Title: DAL3 – Ureidoglycolate lyase in Saccharomyces cerevisiae

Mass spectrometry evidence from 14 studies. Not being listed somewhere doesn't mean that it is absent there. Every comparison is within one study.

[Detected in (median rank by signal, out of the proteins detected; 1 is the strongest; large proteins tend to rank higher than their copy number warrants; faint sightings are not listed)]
cultured cells [no. 1900 of 3500 (11 studies, middle half 1200 to 2000)]

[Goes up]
clarified lysate of Saccharomyces cerevisiae BY4742 cells from log-phase culture | desiccated and rehydrated soluble fraction vs total lysate | 2.3-fold (n=3)
haploid Saccharomyces cerevisiae cells grown in SCD medium | prior heat shock vs no heat shock, 1 h glucose starvation | 1.9-fold (n=4)

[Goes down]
wild-type Saccharomyces cerevisiae cells grown in SCD medium | tunicamycin (4 h) vs untreated | 2.1-fold (n=4)